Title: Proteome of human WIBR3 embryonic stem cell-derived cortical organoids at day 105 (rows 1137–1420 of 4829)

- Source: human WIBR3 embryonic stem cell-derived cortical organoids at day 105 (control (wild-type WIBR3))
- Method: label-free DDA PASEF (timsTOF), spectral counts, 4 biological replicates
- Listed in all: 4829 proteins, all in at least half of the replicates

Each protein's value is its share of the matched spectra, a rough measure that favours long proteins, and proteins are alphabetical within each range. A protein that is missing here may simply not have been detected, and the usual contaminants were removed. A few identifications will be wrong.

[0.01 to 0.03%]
A0A0B4J2D5; AP2-associated protein kinase 1 (AAK1); Alpha-aminoadipic semialdehyde synthase, mitochondrial (AASS); Palmitoyl-protein thioesterase ABHD10, mitochondrial (ABHD10); Abl interactor 2 (ABI2); Medium-chain specific acyl-CoA dehydrogenase, mitochondrial (ACADM); Golgi resident protein GCP60 (ACBD3); Acyl-coenzyme A thioesterase 9, mitochondrial (ACOT9); Long-chain-fatty-acid--CoA ligase 1 (ACSL1); ADP-ribosylhydrolase ARH3 (ADPRS); Alkyldihydroxyacetonephosphate synthase, peroxisomal (AGPS); Aminoacyl tRNA synthase complex-interacting multifunctional protein 1 (AIMP1); AH receptor-interacting protein (AIP); Delta-1-pyrroline-5-carboxylate synthase (ALDH18A1); Aldehyde dehydrogenase family 3 member A2 (ALDH3A2); Succinate-semialdehyde dehydrogenase, mitochondrial (ALDH5A1); Annexin A3 (ANXA3); AP-3 complex subunit mu-1 (AP3M1); Apolipoprotein E (APOE); Rho GTPase-activating protein 1 (ARHGAP1); Rho GDP-dissociation inhibitor 1 (ARHGDIA); Rho guanine nucleotide exchange factor 2 (ARHGEF2); Rho guanine nucleotide exchange factor 7 (ARHGEF7); ADP-ribosylation factor-like protein 8B (ARL8B); Actin-related protein 2/3 complex subunit 3 (ARPC3); Splicing regulator ARVCF (ARVCF).
Argininosuccinate synthase (ASS1); Endoplasmic reticulum transmembrane helix translocase (ATP13A1); Sarcoplasmic/endoplasmic reticulum calcium ATPase 1 (ATP2A1); Plasma membrane calcium-transporting ATPase 1 (ATP2B1); Transcriptional regulator ATRX (ATRX); Ataxin-2-like protein (ATXN2L); BAG family molecular chaperone regulator 3 (BAG3); Bleomycin hydrolase (BLMH); Biliverdin reductase A (BLVRA); Complement component 1 Q subcomponent-binding protein, mitochondrial (C1QBP); Carbonic anhydrase 2 (CA2); Cell adhesion molecule 3 (CADM3); Cell adhesion molecule 4 (CADM4); Calbindin (CALB1); Caldesmon (CALD1); CaM kinase-like vesicle-associated protein (CAMKV); Calpain-2 catalytic subunit (CAPN2); Chromobox protein homolog 1 (CBX1); Coiled-coil domain-containing protein 6 (CCDC6); CD44 antigen (CD44); CDK5 regulatory subunit-associated protein 3 (CDK5RAP3); Chloride intracellular channel protein 1 (CLIC1); Putative lipid scramblase CLPTM1 (CLPTM1); Contactin-2 (CNTN2); Collagen alpha-1(VI) chain (COL6A1); Coronin-1B (CORO1B).
Coactosin-like protein (COTL1); Capping protein-inhibiting regulator of actin dynamics (CRACD); Tyrosine-protein kinase CSK (CSK); C-terminal-binding protein 1 (CTBP1); Beta-catenin-like protein 1 (CTNNBL1); Catenin delta-2 (CTNND2); NADH-cytochrome b5 reductase 1 (CYB5R1); Lanosterol 14-alpha demethylase (CYP51A1); Serine/threonine-protein kinase DCLK2 (DCLK2); H/ACA ribonucleoprotein complex subunit DKC1 (DKC1); Disks large-associated protein 4 (DLGAP4); Dihydrolipoyllysine-residue succinyltransferase component of 2-oxoglutarate dehydrogenase complex, mitochondrial (DLST); DmX-like protein 2 (DMXL2); DnaJ homolog subfamily A member 1 (DNAJA1); DnaJ homolog subfamily C member 11 (DNAJC11); DnaJ homolog subfamily C member 5 (DNAJC5); Dynamin-3 (DNM3); Dipeptidyl peptidase 2 (DPP7); Protein C-mannosyl-transferase DPY19L1 (DPY19L1); Delta(3,5)-Delta(2,4)-dienoyl-CoA isomerase, mitochondrial (ECH1); Elongation factor 1-alpha 2 (EEF1A2); Elongation factor-like GTPase 1 (EFL1); EH domain-binding protein 1 (EHBP1); Translation initiation factor eIF2B subunit beta (EIF2B2); Eukaryotic translation initiation factor 3 subunit D (EIF3D); Eukaryotic translation initiation factor 3 subunit J (EIF3J).
Engulfment and cell motility protein 2 (ELMO2); Emerin (EMD); Echinoderm microtubule-associated protein-like 4 (EML4); Ephrin type-B receptor 2 (EPHB2); Bifunctional epoxide hydrolase 2 (EPHX2); EPM2A-interacting protein 1 (EPM2AIP1); Endoplasmic reticulum metallopeptidase 1 (ERMP1); S-formylglutathione hydrolase (ESD); Eukaryotic peptide chain release factor subunit 1 (ETF1); Exocyst complex component 5 (EXOC5); Exocyst complex component 8 (EXOC8); Fatty acid-binding protein 5 (FABP5); FAS-associated factor 2 (FAF2); Constitutive coactivator of PPAR-gamma-like protein 1 (FAM120A); Soluble lamin-associated protein of 75 kDa (FAM169A); rRNA 2'-O-methyltransferase fibrillarin (FBL); Farnesyl pyrophosphate synthase (FDPS); Peptidyl-prolyl cis-trans isomerase FKBP3 (FKBP3); Protein flightless-1 homolog (FLII); Fragile X messenger ribonucleoprotein 1 (FMR1); Ketosamine-3-kinase (FN3KRP); Fibronectin type III and SPRY domain-containing protein 1 (FSD1); Ferritin heavy chain (FTH1); Ferritin light chain (FTL); RNA-binding protein FXR2 (FXR2); Galactocerebrosidase (GALC).
Guanine deaminase (GDA); Ganglioside-induced differentiation-associated protein 1-like 1 (GDAP1L1); ATPase GET3 (GET3); Elongation factor G, mitochondrial (GFM1); Beta-galactosidase (GLB1); Glia maturation factor beta (GMFB); Guanine nucleotide-binding protein subunit alpha-13 (GNA13); N-acetylglucosamine-6-sulfatase (GNS); Golgi membrane protein 1 (GOLM1); Glutathione peroxidase 1 (GPX1); Glycogen synthase kinase-3 alpha (GSK3A); Glutathione S-transferase Mu 3 (GSTM3); Glutathione S-transferase omega-1 (GSTO1); Glycogenin-1 (GYG1); Very-long-chain (3R)-3-hydroxyacyl-CoA dehydratase 3 (HACD3); Protein deacetylase HDAC6 (HDAC6); Hepatoma-derived growth factor-related protein 2 (HDGFL2); Probable E3 ubiquitin-protein ligase HECTD4 (HECTD4); Beta-hexosaminidase subunit alpha (HEXA); Hexokinase-2 (HK2); High mobility group protein HMG-I/HMG-Y (HMGA1); High mobility group protein B3 (HMGB3); Heterogeneous nuclear ribonucleoprotein A0 (HNRNPA0); Heterogeneous nuclear ribonucleoprotein A/B (HNRNPAB); Jupiter microtubule associated homolog 1 (JPT1); BTB/POZ domain-containing protein KCTD12 (KCTD12).
Kinesin heavy chain isoform 5A (KIF5A); Importin subunit alpha-4 (KPNA3); Kynurenine--oxoglutarate transaminase 3 (KYAT3); Galectin-3 (LGALS3); Galectin-3-binding protein (LGALS3BP); LIM domain and actin-binding protein 1 (LIMA1); E3 ubiquitin-protein ligase LRSAM1 (LRSAM1); Limbic system-associated membrane protein (LSAMP); Microtubule-associated protein 1 light chain 3 beta 2 (MAP1LC3B2); Dual specificity mitogen-activated protein kinase kinase 2 (MAP2K2); Mitogen-activated protein kinase 3 (MAPK3); Methionine adenosyltransferase 2 subunit beta (MAT2B); LRP chaperone MESD (MESD); Microfibrillar-associated protein 1 (MFAP1); Transport and Golgi organization protein 1 homolog (MIA3); 3-mercaptopyruvate sulfurtransferase (MPST); RNA-binding protein Musashi homolog 1 (MSI1); Metastasis-associated protein MTA2 (MTA2); MYG1 exonuclease (MYG1); Myosin regulatory light chain 12B (MYL12B); Myoferlin (MYOF); Beta-soluble NSF attachment protein (NAPB); NBAS subunit of NRZ tethering complex (NBAS); BOS complex subunit NCLN (NCLN); NADH dehydrogenase [ubiquinone] 1 alpha subcomplex subunit 10, mitochondrial (NDUFA10); NADH dehydrogenase [ubiquinone] 1 alpha subcomplex subunit 13 (NDUFA13).
NADH dehydrogenase [ubiquinone] flavoprotein 1, mitochondrial (NDUFV1); NHL repeat-containing protein 2 (NHLRC2); Protein Niban 2 (NIBAN2); NIF3-like protein 1 (NIF3L1); RNA-binding protein Nova-1 (NOVA1); Neurexin-1 (NRXN1); RNA cytosine C(5)-methyltransferase NSUN2 (NSUN2); Neurotrimin (NTM); Cleavage and polyadenylation specificity factor subunit 5 (NUDT21); Nuclear pore complex protein Nup107 (NUP107); Nuclear pore complex protein Nup153 (NUP153); Nuclear pore complex protein Nup160 (NUP160); Nucleoporin p54 (NUP54); Nuclear pore complex protein Nup88 (NUP88); OCIA domain-containing protein 1 (OCIAD1); Oxysterol-binding protein-related protein 8 (OSBPL8); Phosphoprotein associated with glycosphingolipid-enriched microdomains 1 (PAG1); Programmed cell death protein 5 (PDCD5); Programmed cell death protein 6 (PDCD6); Sister chromatid cohesion protein PDS5 homolog A (PDS5A); Astrocytic phosphoprotein PEA-15 (PEA15); Profilin-2 (PFN2); Membrane-associated progesterone receptor component 1 (PGRMC1); Phosphatidylinositol transfer protein beta isoform (PITPNB); Mitochondrial-processing peptidase subunit beta (PMPCB); Phosphomevalonate kinase (PMVK).
Purine nucleoside phosphorylase (PNP); Polyribonucleotide nucleotidyltransferase 1, mitochondrial (PNPT1); Peptidyl-prolyl cis-trans isomerase D (PPID); Protein phosphatase 1B (PPM1B); Protein phosphatase methylesterase 1 (PPME1); Protein phosphatase 1 regulatory subunit 12A (PPP1R12A); Serine/threonine-protein phosphatase 6 regulatory subunit 3 (PPP6R3); Protein arginine N-methyltransferase 1 (PRMT1); Pre-mRNA-processing factor 19 (PRPF19); Phosphoribosyl pyrophosphate synthase-associated protein 1 (PRPSAP1); Proline-rich protein 36 (PRR36); Peroxiredoxin-like 2A (PRXL2A); Proteasome subunit alpha type-4 (PSMA4); 26S proteasome non-ATPase regulatory subunit 10 (PSMD10); Prostaglandin reductase 2 (PTGR2); Transcriptional activator protein Pur-alpha (PURA); KH domain-containing RNA-binding protein QKI (QKI); Ras-related protein Rab-10 (RAB10); Ras-related C3 botulinum toxin substrate 1 (RAC1); Double-strand-break repair protein rad21 homolog (RAD21); RNA-binding protein 25 (RBM25); Protein RCC2 (RCC2); ATP-dependent DNA helicase Q1 (RECQL); Transforming protein RhoA (RHOA); Chaperone Ric-8A (RIC8A); Large ribosomal subunit protein eL13 (RPL13).
Large ribosomal subunit protein uL22 (RPL17); Large ribosomal subunit protein P2 (RPLP2); Regulation of nuclear pre-mRNA domain-containing protein 1B (RPRD1B); Small ribosomal subunit protein uS15 (RPS13); Small ribosomal subunit protein eS17 (RPS17); Small ribosomal subunit protein eS21 (RPS21); Ras-related GTP-binding protein C (RRAGC); Reticulon-3 (RTN3); RNA transcription, translation and transport factor protein (RTRAF); Sacsin (SACS); Small COPII coat GTPase SAR1A (SAR1A); Secretory carrier-associated membrane protein 1 (SCAMP1); Saccharopine dehydrogenase-like oxidoreductase (SCCPDH); Vesicle-trafficking protein SEC22b (SEC22B); Protein transport protein Sec61 subunit alpha isoform 1 (SEC61A1); Translocation protein SEC63 homolog (SEC63); Protein sel-1 homolog 1 (SEL1L); Septin-6 (SEPTIN6); Protein SET (SET); Adapter SH3BGRL (SH3BGRL); Endophilin-B2 (SH3GLB2); Protein Shroom2 (SHROOM2); Paired amphipathic helix protein Sin3a (SIN3A); Mitochondrial adenyl nucleotide antiporter SLC25A24 (SLC25A24); WD40 repeat-containing protein SMU1 (SMU1); Small nuclear ribonucleoprotein Sm D2 (SNRPD2).
Sorting nexin-1 (SNX1); Sorting nexin-27 (SNX27); Sorting nexin-5 (SNX5); Superoxide dismutase [Cu-Zn] (SOD1); Spartin (SPART); Signal recognition particle 14 kDa protein (SRP14); Signal recognition particle receptor subunit alpha (SRPRA); Serine/arginine-rich splicing factor 10 (SRSF10); Serine/arginine-rich splicing factor 2 (SRSF2); Serine/arginine-rich splicing factor 3 (SRSF3); Serine/arginine-rich splicing factor 4 (SRSF4); Stomatin-like protein 2, mitochondrial (STOML2); Syntaxin-4 (STX4); Succinate--CoA ligase [ADP-forming] subunit beta, mitochondrial (SUCLA2); Succinate--CoA ligase [ADP/GDP-forming] subunit alpha, mitochondrial (SUCLG1); Succinate--CoA ligase [GDP-forming] subunit beta, mitochondrial (SUCLG2); Synapsin-3 (SYN3); TBC1 domain family member 9B (TBC1D9B); Transcription factor A, mitochondrial (TFAM); Mitochondrial import inner membrane translocase subunit TIM44 (TIMM44); Transmembrane emp24 domain-containing protein 2 (TMED2); Transportin-3 (TNPO3); Mitochondrial import receptor subunit TOM40 homolog (TOMM40); DNA topoisomerase 2-alpha (TOP2A); Torsin-1A-interacting protein 1 (TOR1AIP1); Tumor protein D54 (TPD52L2).
Tripeptidyl-peptidase 1 (TPP1); E3 ubiquitin-protein ligase TRIP12 (TRIP12); CCA tRNA nucleotidyltransferase 1, mitochondrial (TRNT1); Translin-associated protein X (TSNAX); Tubulin beta-2A chain (TUBB2A); Tubulin beta-6 chain (TUBB6); Gamma-tubulin complex component 2 (TUBGCP2); Thioredoxin (TXN); U2 snRNP-associated SURP motif-containing protein (U2SURP); UBX domain-containing protein 1 (UBXN1); Ubiquitin recognition factor in ER-associated degradation protein 1 (UFD1); Uridine 5'-monophosphate synthase (UMPS); Cytochrome b-c1 complex subunit Rieske, mitochondrial (UQCRFS1); Vacuolar protein sorting-associated protein 16 homolog (VPS16); Vacuolar protein sorting-associated protein 26B (VPS26B); Vacuolar protein sorting-associated protein 52 homolog (VPS52); Vacuolar protein sorting-associated protein VTA1 homolog (VTA1); WASH complex subunit 4 (WASHC4); WD repeat-containing protein 37 (WDR37); Exportin-5 (XPO5); 5'-3' exoribonuclease 2 (XRN2); Tyrosine-protein kinase Yes (YES1); MYND-type zinc finger-containing chromatin reader ZMYND8 (ZMYND8); Zyxin (ZYX).